**Danio rerio nol8 Nucleolar protein 8**

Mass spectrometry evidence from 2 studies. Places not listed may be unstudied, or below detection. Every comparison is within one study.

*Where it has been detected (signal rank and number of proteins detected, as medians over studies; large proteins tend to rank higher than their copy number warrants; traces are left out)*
larval trunk  #1900 of 6800 (1 study)
PAC2 cells  #3800 of 6400 (1 study)

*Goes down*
day 28 (late stationary phase) vs day 4 (early exponential phase) [zebrafish PAC2 embryonic cell line cultured cells]: 1.9× (n=3)